Title: Human pancreatic ductal adenocarcinoma: neoplastic parenchyma versus histologically healthy acinar tissue in microdissected FFPE resections (1 to 327 of 1639)

Regions of neoplastic parenchyma and of adjacent, histologically healthier acinar tissue were microdissected from formalin-fixed, paraffin-embedded resections of pancreatic ductal adenocarcinoma. The resections came from operable patients who had not received neoadjuvant treatment. Their proteins were profiled by label-free mass spectrometry. Healthy acinar tissue is dominated by cells that make and store digestive enzymes, while the tumour regions consist mainly of malignant ductal-type epithelium.

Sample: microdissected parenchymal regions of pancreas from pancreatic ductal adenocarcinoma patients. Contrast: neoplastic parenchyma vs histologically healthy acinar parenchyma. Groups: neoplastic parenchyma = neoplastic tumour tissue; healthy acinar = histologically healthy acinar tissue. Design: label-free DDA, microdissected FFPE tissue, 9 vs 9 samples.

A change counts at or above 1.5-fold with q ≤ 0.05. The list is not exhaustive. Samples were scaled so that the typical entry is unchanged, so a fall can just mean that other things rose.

Of 6032 proteins tested, 789 were higher and 850 lower in “neoplastic parenchyma” than in “healthy acinar”.

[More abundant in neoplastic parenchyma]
IMUP (Immortalization up-regulated protein): 72-fold, q=0.002; TSPAN8 (Tetraspanin-8): 45-fold, q=4e-06; S100P (Protein S100-P): 43-fold, q=1e-07; CLDN18 (Claudin-18): 40-fold, q=0.0008; ANXA10 (Annexin A10): 32-fold, q=1e-07; AGR2 (Anterior gradient protein 2 homolog): 23-fold, q=2e-08; S100A6 (Protein S100-A6): 22-fold, q=3e-08; HPGD (15-hydroxyprostaglandin dehydrogenase [NAD(+)]): 21-fold, q=0.0002; SDR16C5 (Epidermal retinol dehydrogenase 2): 21-fold, q=0.002; ITGAL (Integrin alpha-L): 21-fold, q=0.02; SPAST (Spastin): 21-fold, q=0.0006; CKMT1A (Creatine kinase U-type, mitochondrial): 18-fold, q=2e-09; PTMS (Parathymosin): 17-fold, q=0.01; CCDC9B (Coiled-coil domain-containing protein 9B): 17-fold, q=0.002; MUC5B (Mucin-5B): 16-fold, q=3e-06; MUC6 (Mucin-6): 16-fold, q=3e-05; MMRN1 (Multimerin-1): 15-fold, q=0.0001; TCF7L2 (Transcription factor 7-like 2): 13-fold, q=0.006; TRIM16 (Tripartite motif-containing protein 16): 13-fold, q=0.0005; CLIC3 (Chloride intracellular channel protein 3): 13-fold, q=2e-05; MLPH (Melanophilin): 12-fold, q=2e-07; TFF1 (Trefoil factor 1): 12-fold, q=0.006; HMGCS2 (Hydroxymethylglutaryl-CoA synthase, mitochondrial): 12-fold, q=0.0007; JPH2 (Junctophilin-2): 12-fold, q=0.02; DHCR24 (Delta(24)-sterol reductase): 12-fold, q=0.02; IRF3 (Interferon regulatory factor 3): 11-fold, q=0.003; EPS8L3 (Epidermal growth factor receptor kinase substrate 8-like protein 3): 11-fold, q=5e-08; ABCC10 (ATP-binding cassette sub-family C member 10): 11-fold, q=0.01.
SPNS1 (Protein spinster homolog 1): 11-fold, q=0.03; SRSF9 (Serine/arginine-rich splicing factor 9): 11-fold, q=6e-07; GALNT7 (N-acetylgalactosaminyltransferase 7): 10-fold, q=3e-08; CHMP1B (Charged multivesicular body protein 1b): 10-fold, q=0.003; PALM (Paralemmin-1): 9.9-fold, q=0.0002; OCIAD2 (OCIA domain-containing protein 2): 9.8-fold, q=4e-07; L1RE1 (LINE-1 retrotransposable element ORF1 protein): 9.7-fold, q=0.002; CYP2S1 (Cytochrome P450 2S1): 9.7-fold, q=4e-07; GNG5 (Guanine nucleotide-binding protein G(I)/G(S)/G(O) subunit gamma-5): 9.3-fold, q=0.01; SFN (14-3-3 protein sigma): 8.9-fold, q=0.0001; LGALS4 (Galectin-4): 8.9-fold, q=2e-10; TMC5 (Transmembrane channel-like protein 5): 8.7-fold, q=6e-05; FAM83B (Protein FAM83B): 8.6-fold, q=0.007; LYZ (Lysozyme C): 8.6-fold, q=7e-05; NQO1 (NAD(P)H dehydrogenase [quinone] 1): 8.3-fold, q=6e-08; CAMK2G (Calcium/calmodulin-dependent protein kinase type II subunit gamma): 8.1-fold, q=0.002; ABCB6 (ATP-binding cassette sub-family B member 6): 7.6-fold, q=0.0004; CRACD (Capping protein-inhibiting regulator of actin dynamics): 7.4-fold, q=0.003; CEACAM5 (Cell adhesion molecule CEACAM5): 7.4-fold, q=8e-05; VILL (Villin-like protein): 7.3-fold, q=0.0004; TFF3 (Trefoil factor 3): 7.3-fold, q=0.004; ARHGAP26 (Rho GTPase-activating protein 26): 7.2-fold, q=1e-05; AGR3 (Anterior gradient protein 3): 7.2-fold, q=6e-05; PROM1 (Prominin-1): 6.9-fold, q=7e-06; SMPD3 (Sphingomyelin phosphodiesterase 3): 6.8-fold, q=0.0002; RNASEL (2-5A-dependent ribonuclease): 6.7-fold, q=0.01; KRT7 (Keratin, type II cytoskeletal 7): 6.5-fold, q=6e-07; AFAP1 (Actin filament-associated protein 1): 6.4-fold, q=0.02.
CTSS (Cathepsin S): 6.3-fold, q=3e-07; ERBB3 (Receptor tyrosine-protein kinase erbB-3): 6.3-fold, q=0.001; IVL (Involucrin): 6.3-fold, q=0.009; MSH3 (DNA mismatch repair protein Msh3): 6.2-fold, q=0.03; CRABP2 (Cellular retinoic acid-binding protein 2): 6.2-fold, q=0.001; APOBEC3C (DNA dC->dU-editing enzyme APOBEC-3C): 6.2-fold, q=0.02; MICU1 (Calcium uptake protein 1, mitochondrial): 6.2-fold, q=2e-07; LAMB3 (Laminin subunit beta-3): 6.1-fold, q=1e-05; S100A11 (Protein S100-A11): 6.1-fold, q=3e-05; NME1 (Nucleoside diphosphate kinase A): 6.1-fold, q=6e-05; LGALS3BP (Galectin-3-binding protein): 6.1-fold, q=2e-07; SDCBP2 (Syntenin-2): 6-fold, q=0.003; ALDH3B1 (Aldehyde dehydrogenase family 3 member B1): 5.9-fold, q=0.0004; MAFF (Transcription factor MafF): 5.8-fold, q=0.005; NOM1 (Nucleolar MIF4G domain-containing protein 1): 5.8-fold, q=0.01; SLPI (Antileukoproteinase): 5.8-fold, q=0.002; COL17A1 (Collagen alpha-1(XVII) chain): 5.7-fold, q=0.0005; MFN2 (Mitofusin-2): 5.7-fold, q=0.0004; FHL2 (Four and a half LIM domains protein 2): 5.6-fold, q=3e-06; FDFT1 (Squalene synthase): 5.6-fold, q=1e-05; CD46 (Membrane cofactor protein): 5.6-fold, q=0.04; ADAM9 (Disintegrin and metalloproteinase domain-containing protein 9): 5.6-fold, q=0.0002; FUT3 (3-galactosyl-N-acetylglucosaminide 4-alpha-L-fucosyltransferase FUT3): 5.5-fold, q=0.0001; MUC1 (Mucin-1): 5.4-fold, q=3e-05; MARCKSL1 (MARCKS-related protein): 5.4-fold, q=0.001; EPHA2 (Ephrin type-A receptor 2): 5.4-fold, q=0.0007; CDC27 (Cell division cycle protein 27 homolog): 5.3-fold, q=0.002; CAMP (Cathelicidin antimicrobial peptide): 5.3-fold, q=0.003.
ASPH (Aspartyl/asparaginyl beta-hydroxylase): 5.3-fold, q=0.0002; SMPDL3A (Cyclic GMP-AMP phosphodiesterase SMPDL3A): 5.2-fold, q=0.03; CSTF2T (Cleavage stimulation factor subunit 2 tau variant): 5.2-fold, q=0.02; CDH17 (Cadherin-17): 5.2-fold, q=0.01; SMARCC1 (SWI/SNF complex subunit SMARCC1): 5.2-fold, q=8e-06; OLFM4 (Olfactomedin-4): 5.2-fold, q=0.02; FER1L5 (Fer-1-like protein 5): 5.1-fold, q=0.02; SLC44A4 (Choline transporter-like protein 4): 5.1-fold, q=0.002; PTK6 (Protein-tyrosine kinase 6): 5.1-fold, q=0.03; GOLGA8J (Golgin subfamily A member 8J): 5.1-fold, q=0.05; SLFN13 (Schlafen family member 13): 5.1-fold, q=0.02; MUC13 (Mucin-13): 5.1-fold, q=0.009; TTC39A (Tetratricopeptide repeat protein 39A): 5-fold, q=0.002; VSIG1 (V-set and immunoglobulin domain-containing protein 1): 5-fold, q=0.01; FER1L6 (Fer-1-like protein 6): 5-fold, q=0.0006; LMO7 (LIM domain only protein 7): 4.9-fold, q=7e-08; SLC16A3 (Monocarboxylate transporter 4): 4.9-fold, q=0.0008; CTSE (Cathepsin E): 4.9-fold, q=3e-05; UTP6 (U3 small nucleolar RNA-associated protein 6 homolog): 4.9-fold, q=0.004; SCGB1D1 (Secretoglobin family 1D member 1): 4.9-fold, q=0.03; RIPK3 (Receptor-interacting serine/threonine-protein kinase 3): 4.8-fold, q=0.004; TCN1 (Transcobalamin-1): 4.8-fold, q=0.009; ANTXR1 (Anthrax toxin receptor 1): 4.8-fold, q=0.02; CEACAM1 (Cell adhesion molecule CEACAM1): 4.7-fold, q=0.005; MGLL (Monoglyceride lipase): 4.7-fold, q=0.0002; KRT19 (Keratin, type I cytoskeletal 19): 4.6-fold, q=7e-07; FAM3D (Protein FAM3D): 4.6-fold, q=0.0002; STMN2 (Stathmin-2): 4.6-fold, q=0.04.
MUC5AC (Mucin-5AC): 4.6-fold, q=0.001; INPP1 (Inositol polyphosphate 1-phosphatase): 4.6-fold, q=3e-05; CYP4F12 (Cytochrome P450 4F12): 4.6-fold, q=0.03; SULT1B1 (Sulfotransferase 1B1): 4.6-fold, q=0.002; PEX14 (Peroxisomal membrane protein PEX14): 4.6-fold, q=0.004; SMCHD1 (Structural maintenance of chromosomes flexible hinge domain-containing protein 1): 4.5-fold, q=1e-05; MISP (Mitotic interactor and substrate of PLK1): 4.5-fold, q=8e-06; INPP4B (Inositol polyphosphate 4-phosphatase type II): 4.5-fold, q=6e-06; ITGA3 (Integrin alpha-3): 4.5-fold, q=1e-05; RSRC2 (Arginine/serine-rich coiled-coil protein 2): 4.5-fold, q=0.0002; UGT1A10 (UDP-glucuronosyltransferase 1A10): 4.5-fold, q=2e-05; SLC67A1 (Solute carrier family 67 member A1): 4.5-fold, q=0.004; UNC93B1 (Protein unc-93 homolog B1): 4.5-fold, q=0.05; SDE2 (Splicing regulator SDE2): 4.4-fold, q=0.04; MX2 (Interferon-induced GTP-binding protein Mx2): 4.4-fold, q=0.003; ACOT8 (Acyl-coenzyme A thioesterase 8): 4.4-fold, q=0.008; FCGBP (IgGFc-binding protein): 4.4-fold, q=0.0008; ERN2 (Serine/threonine-protein kinase/endoribonuclease IRE2): 4.4-fold, q=0.0007; HTATIP2 (Protein HTATIP2): 4.3-fold, q=1e-06; POLB (DNA polymerase beta): 4.2-fold, q=0.0007; UNC13D (Protein unc-13 homolog D): 4.2-fold, q=0.005; TUFT1 (Tuftelin): 4.2-fold, q=0.01; MYCBP2 (E3 ubiquitin-protein ligase MYCBP2): 4.2-fold, q=0.04; CWC15 (Spliceosome-associated protein CWC15 homolog): 4.2-fold, q=0.006; WDR45B (WD repeat domain phosphoinositide-interacting protein 3): 4.2-fold, q=0.003; GDA (Guanine deaminase): 4.2-fold, q=0.0004; MCM3 (DNA replication licensing factor MCM3): 4.2-fold, q=2e-06; S100A14 (Protein S100-A14): 4.1-fold, q=2e-05.
PLS1 (Plastin-1): 4.1-fold, q=1e-08; ISG20 (Interferon-stimulated gene 20 kDa protein): 4.1-fold, q=0.001; PPHLN1 (Periphilin-1): 4.1-fold, q=0.04; ENO2 (Gamma-enolase): 4.1-fold, q=0.0005; AIFM2 (Ferroptosis suppressor protein 1): 4.1-fold, q=0.01; ARHGEF37 (Rho guanine nucleotide exchange factor 37): 4-fold, q=0.05; CYRIA (CYFIP-related Rac1 interactor A): 4-fold, q=0.03; SQSTM1 (Sequestosome-1): 4-fold, q=0.009; APLP2 (Amyloid beta precursor like protein 2): 4-fold, q=0.01; MISP3 (Uncharacterized protein MISP3): 4-fold, q=0.0002; KYNU (Kynureninase): 4-fold, q=0.02; TRPM4 (Transient receptor potential cation channel subfamily M member 4): 4-fold, q=0.002; ENTPD5 (Nucleoside diphosphate phosphatase ENTPD5): 4-fold, q=0.01; AKR1C2 (Aldo-keto reductase family 1 member C2): 4-fold, q=0.002; RDH10 (Retinol dehydrogenase 10): 4-fold, q=0.0006; ASS1 (Argininosuccinate synthase): 3.9-fold, q=0.0008; ITGB4 (Integrin beta-4): 3.9-fold, q=2e-06; IGKC (Immunoglobulin kappa constant): 3.9-fold, q=0.0001; DNAJB6 (DnaJ homolog subfamily B member 6): 3.9-fold, q=0.03; ANKS4B (Ankyrin repeat and SAM domain-containing protein 4B): 3.9-fold, q=0.005; CERS6 (Ceramide synthase 6): 3.8-fold, q=0.01; ANK2 (Ankyrin-2): 3.8-fold, q=0.04; C6orf132 (Uncharacterized protein C6orf132): 3.8-fold, q=0.0001.

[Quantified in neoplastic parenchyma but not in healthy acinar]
EFNB1 (Ephrin-B1): 8/9 replicates.

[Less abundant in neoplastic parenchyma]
CTRB2 (Chymotrypsinogen B2): 150-fold, q=3e-11; CTRB1 (Chymotrypsinogen B): 140-fold, q=4e-15; PLA2G1B (Phospholipase A2): 110-fold, q=3e-12; CLPS (Colipase): 110-fold, q=3e-12; CELA3A (Chymotrypsin-like elastase family member 3A): 95-fold, q=4e-15; CPA1 (Carboxypeptidase A1): 65-fold, q=4e-15; CPB1 (Carboxypeptidase B): 58-fold, q=7e-15; AMY2A (Pancreatic alpha-amylase): 57-fold, q=6e-13; PNLIP (Pancreatic triacylglycerol lipase): 52-fold, q=2e-12; REG1A (Lithostathine-1-alpha): 48-fold, q=1e-09; FBXO2 (F-box only protein 2): 45-fold, q=3e-08; CEL (Bile salt-activated lipase): 41-fold, q=6e-14; CTRL (Chymotrypsin-like protease CTRL-1): 39-fold, q=5e-11.
SYCN (Syncollin): 39-fold, q=7e-12; CELA3B (Chymotrypsin-like elastase family member 3B): 37-fold, q=4e-14; GRAP2 (GRB2-related adapter protein 2): 37-fold, q=0.002; ERP27 (Endoplasmic reticulum resident protein 27): 36-fold, q=3e-10; HAAO (3-hydroxyanthranilate 3,4-dioxygenase): 36-fold, q=2e-09; PRSS3 (Trypsin-3): 35-fold, q=1e-09; PDIA2 (Protein disulfide-isomerase A2): 33-fold, q=8e-10; CTRC (Chymotrypsin-C): 33-fold, q=1e-07; ECHDC3 (Enoyl-CoA hydratase domain-containing protein 3, mitochondrial): 31-fold, q=2e-08; GP2 (Pancreatic secretory granule membrane major glycoprotein GP2): 28-fold, q=8e-10; POFUT2 (GDP-fucose protein O-fucosyltransferase 2): 28-fold, q=1e-08; REG1B (Lithostathine-1-beta): 27-fold, q=1e-07; AMY2B (Alpha-amylase 2B): 26-fold, q=1e-08.
PRSS2 (Trypsin-2): 24-fold, q=6e-13; ZNF207 (BUB3-interacting and GLEBS motif-containing protein ZNF207): 22-fold, q=3e-07; CELA2B (Chymotrypsin-like elastase family member 2B): 21-fold, q=4e-07; GATM (Glycine amidinotransferase, mitochondrial): 20-fold, q=5e-12; GNMT (Glycine N-methyltransferase): 20-fold, q=3e-08; PNLIPRP1 (Inactive pancreatic lipase-related protein 1): 19-fold, q=3e-07; PNLIPRP2 (Pancreatic lipase-related protein 2): 18-fold, q=1e-08; RPL7L1 (Ribosomal protein uL30-like): 18-fold, q=3e-07; SEC61A1 (Protein transport protein Sec61 subunit alpha isoform 1): 18-fold, q=2e-12; PON1 (Serum paraoxonase/arylesterase 1): 17-fold, q=7e-06; FMN1 (Formin-1): 17-fold, q=0.0001; CELA2A (Chymotrypsin-like elastase family member 2A): 15-fold, q=2e-09; LAMC3 (Laminin subunit gamma-3): 14-fold, q=2e-05.
SLC38A5 (Sodium-coupled neutral amino acid transporter 5): 13-fold, q=6e-05; GRPEL1 (GrpE protein homolog 1, mitochondrial): 13-fold, q=4e-07; RBP1 (Retinol-binding protein 1): 13-fold, q=5e-08; SFRP1 (Secreted frizzled-related protein 1): 12-fold, q=9e-06; COL10A1 (Collagen alpha-1(X) chain): 12-fold, q=6e-06; RARS2 (Probable arginine--tRNA ligase, mitochondrial): 12-fold, q=2e-06; SEC11C (Signal peptidase complex catalytic subunit SEC11C): 12-fold, q=6e-07; KLK1 (Kallikrein-1): 12-fold, q=2e-10; GSTA2 (Glutathione S-transferase A2): 12-fold, q=3e-08; ACAT1 (Acetyl-CoA acetyltransferase, mitochondrial): 12-fold, q=3e-11; APOBEC2 (C->U-editing enzyme APOBEC-2): 11-fold, q=3e-06; YTHDF2 (YTH domain-containing family protein 2): 11-fold, q=6e-08; IGFBP2 (Insulin-like growth factor-binding protein 2): 11-fold, q=0.0001.
PTPRA (Receptor-type tyrosine-protein phosphatase alpha): 11-fold, q=5e-06; AQP1 (Aquaporin-1): 11-fold, q=5e-08; PSAT1 (Phosphoserine aminotransferase): 11-fold, q=7e-08; CD36 (Platelet glycoprotein 4): 10-fold, q=0.0002; MRPL28 (Large ribosomal subunit protein bL28m): 10-fold, q=2e-05; DMAP1 (DNA methyltransferase 1-associated protein 1): 9.6-fold, q=3e-07; PHGDH (D-3-phosphoglycerate dehydrogenase): 9.2-fold, q=5e-08; GCAT (2-amino-3-ketobutyrate coenzyme A ligase, mitochondrial): 9-fold, q=0.003; GFPT2 (Glutamine--fructose-6-phosphate aminotransferase [isomerizing] 2): 8.6-fold, q=0.0002; MAN1A1 (Mannosyl-oligosaccharide 1,2-alpha-mannosidase IA): 8.5-fold, q=2e-07; UBXN6 (UBX domain-containing protein 6): 8.5-fold, q=0.0002; POLR1E (DNA-directed RNA polymerase I subunit RPA49): 8.4-fold, q=1e-06; F13B (Coagulation factor XIII B chain): 8.4-fold, q=0.0008.
LARP1B (La-related protein 1B): 8.3-fold, q=8e-05; HKDC1 (Hexokinase HKDC1): 7.8-fold, q=5e-05; REG3A (Regenerating islet-derived protein 3-alpha): 7.8-fold, q=0.0004; RARRES2 (Retinoic acid receptor responder protein 2): 7.7-fold, q=4e-06; DPEP1 (Dipeptidase 1): 7.7-fold, q=5e-07; CYP7B1 (Cytochrome P450 7B1): 7.5-fold, q=3e-05; KANK4 (KN motif and ankyrin repeat domain-containing protein 4): 7.5-fold, q=4e-06; HRG (Histidine-rich glycoprotein): 7.4-fold, q=2e-06; BCAM (Basal cell adhesion molecule): 7.4-fold, q=9e-07; NIBAN1 (Protein Niban 1): 7.4-fold, q=9e-11; GGACT (Gamma-glutamylaminecyclotransferase): 7.4-fold, q=0.0002; ADH1B (All-trans-retinol dehydrogenase [NAD(+)] ADH1B): 7.3-fold, q=3e-06; CD81 (CD81 antigen): 7.2-fold, q=5e-05.
ARSA (Arylsulfatase A): 7-fold, q=0.0002; NRCAM (Neuronal cell adhesion molecule): 7-fold, q=0.0001; SDF2L1 (Stromal cell-derived factor 2-like protein 1): 6.9-fold, q=0.0002; HDHD2 (Haloacid dehalogenase-like hydrolase domain-containing protein 2): 6.9-fold, q=0.0004; CUX1 (Protein CASP): 6.9-fold, q=3e-06; FKBP11 (Peptidyl-prolyl cis-trans isomerase FKBP11): 6.9-fold, q=8e-09; IKBKB (Inhibitor of nuclear factor kappa-B kinase subunit beta): 6.9-fold, q=5e-06; REG3G (Regenerating islet-derived protein 3-gamma): 6.9-fold, q=0.0002; SPINK1 (Serine protease inhibitor Kazal-type 1): 6.8-fold, q=1e-06; ACADL (Long-chain specific acyl-CoA dehydrogenase, mitochondrial): 6.8-fold, q=0.0006; MAP2 (Microtubule-associated protein 2): 6.8-fold, q=0.0002; COL4A1 (Collagen alpha-1(IV) chain): 6.7-fold, q=0.002; QSOX2 (Sulfhydryl oxidase 2): 6.7-fold, q=0.004.
EML1 (Echinoderm microtubule-associated protein-like 1): 6.7-fold, q=2e-05; EPHX2 (Bifunctional epoxide hydrolase 2): 6.6-fold, q=4e-06; XPO7 (Exportin-7): 6.5-fold, q=1e-08; IMPA2 (Inositol monophosphatase 2): 6.4-fold, q=1e-07; RNASE3 (Eosinophil cationic protein): 6.4-fold, q=0.001; SLC16A10 (Monocarboxylate transporter 10): 6.3-fold, q=0.04; GTPBP4 (GTP-binding protein 4): 6.3-fold, q=2e-06; CA4 (Carbonic anhydrase 4): 6.3-fold, q=3e-06; SMC5 (Structural maintenance of chromosomes protein 5): 6.2-fold, q=0.02; ABAT (4-aminobutyrate aminotransferase, mitochondrial): 6.2-fold, q=8e-08; RHOC (Rho-related GTP-binding protein RhoC): 6.2-fold, q=0.0006; STXBP1 (Syntaxin-binding protein 1): 6.2-fold, q=5e-07; PLEKHF2 (Pleckstrin homology domain-containing family F member 2): 6.1-fold, q=0.005.
LGALS2 (Galectin-2): 6-fold, q=0.0004; UNC119B (Protein unc-119 homolog B): 6-fold, q=9e-05; ADH7 (All-trans-retinol dehydrogenase [NAD(+)] ADH7): 5.9-fold, q=0.0003; DHX8 (ATP-dependent RNA helicase DHX8): 5.9-fold, q=0.04; FREM2 (FRAS1-related extracellular matrix protein 2): 5.8-fold, q=0.002; ACSS3 (Acyl-CoA synthetase short-chain family member 3, mitochondrial): 5.8-fold, q=0.0002; COL4A2 (Collagen alpha-2(IV) chain): 5.8-fold, q=6e-05; CUZD1 (CUB and zona pellucida-like domain-containing protein 1): 5.8-fold, q=3e-06; MAST3 (Microtubule-associated serine/threonine-protein kinase 3): 5.8-fold, q=0.0002; MRPL10 (Large ribosomal subunit protein uL10m): 5.8-fold, q=0.004; CCDC43 (Coiled-coil domain-containing protein 43): 5.7-fold, q=0.03; SCLY (Selenocysteine lyase): 5.7-fold, q=0.001; PTCD3 (Small ribosomal subunit protein mS39): 5.7-fold, q=3e-08.
GCG (Pro-glucagon): 5.7-fold, q=0.0002; TMED6 (Transmembrane emp24 domain-containing protein 6): 5.7-fold, q=0.004; PRSS1 (Serine protease 1): 5.6-fold, q=3e-08; FAM174B (Membrane protein FAM174B): 5.5-fold, q=0.008; CPA6 (Carboxypeptidase A6): 5.4-fold, q=0.008; CYB5A (Cytochrome b5): 5.4-fold, q=0.0001; ZNF22 (Zinc finger protein 22): 5.4-fold, q=0.0002; SRM (Spermidine synthase): 5.3-fold, q=3e-06; MCEE (Methylmalonyl-CoA epimerase, mitochondrial): 5.3-fold, q=6e-06; HDDC3 (Guanosine-3',5'-bis(diphosphate) 3'-pyrophosphohydrolase MESH1): 5.2-fold, q=1e-06; BCAT1 (Branched-chain-amino-acid aminotransferase, cytosolic): 5.2-fold, q=2e-05; GPT (Alanine aminotransferase 1): 5.2-fold, q=0.003; AS3MT (Arsenite methyltransferase): 5.2-fold, q=0.001.
ADAMTS4 (A disintegrin and metalloproteinase with thrombospondin motifs 4): 5.1-fold, q=0.0008; FAM83E (Protein FAM83E): 5.1-fold, q=0.0001; VWA1 (von Willebrand factor A domain-containing protein 1): 5.1-fold, q=0.001; SSR3 (Translocon-associated protein subunit gamma): 5.1-fold, q=1e-07; AMY1A (Alpha-amylase 1): 5-fold, q=0.004; SSR4 (Translocon-associated protein subunit delta): 5-fold, q=2e-07; PPM1K (Protein phosphatase Mn(2+)-dependent 1K): 5-fold, q=0.02; LSM7 (U6 snRNA-associated Sm-like protein LSm7): 5-fold, q=0.003; CRAT (Carnitine O-acetyltransferase): 5-fold, q=2e-06; COL6A1 (Collagen alpha-1(VI) chain): 4.9-fold, q=1e-05; CHID1 (Chitinase domain-containing protein 1): 4.9-fold, q=4e-07; LRRC59 (Leucine-rich repeat-containing protein 59): 4.9-fold, q=1e-07; TRIM4 (E3 ubiquitin-protein ligase TRIM4): 4.9-fold, q=0.005.
FHIT (Bis(5'-adenosyl)-triphosphatase): 4.9-fold, q=2e-06; SLC12A9 (Solute carrier family 12 member 9): 4.9-fold, q=0.001; ERO1B (ERO1-like protein beta): 4.8-fold, q=9e-07; DNAJA4 (DnaJ homolog subfamily A member 4): 4.8-fold, q=0.003; EPHX1 (Epoxide hydrolase 1): 4.8-fold, q=8e-07; ISYNA1 (Inositol-3-phosphate synthase 1): 4.7-fold, q=6e-05; PBLD (Phenazine biosynthesis-like domain-containing protein): 4.7-fold, q=5e-05; SERPINI2 (Serpin I2): 4.7-fold, q=7e-06; BCKDK (Branched-chain alpha-ketoacid dehydrogenase kinase): 4.6-fold, q=0.0001; DTNA (Dystrobrevin alpha): 4.6-fold, q=0.02; PPP1R21 (Protein phosphatase 1 regulatory subunit 21): 4.6-fold, q=5e-05; SEC23B (Protein transport protein Sec23B): 4.6-fold, q=2e-09; DAG1 (Dystroglycan 1): 4.6-fold, q=1e-06.
RPL9 (Large ribosomal subunit protein uL6): 4.6-fold, q=2e-07; SARDH (Sarcosine dehydrogenase, mitochondrial): 4.6-fold, q=2e-05; ASNS (Asparagine synthetase [glutamine-hydrolyzing]): 4.5-fold, q=0.01; SNTB1 (Beta-1-syntrophin): 4.5-fold, q=1e-07; SRPRB (Signal recognition particle receptor subunit beta): 4.5-fold, q=1e-07; LDHB (L-lactate dehydrogenase B chain): 4.5-fold, q=7e-05; SRR (Serine racemase): 4.5-fold, q=0.004.

Higher in the tumour regions are gastric-type mucins and foveolar markers typical of pancreatic cancer and its precursor lesions: MUC5AC, MUC5B, MUC6, TFF1, CLDN18, AGR2, S100P and ANXA10. Lower are the acinar digestive enzymes, including chymotrypsinogens, carboxypeptidases, amylases, lipases, elastases and trypsins. Much of the difference therefore reflects the replacement of acinar cells by tumour epithelium, not changes within a single cell type.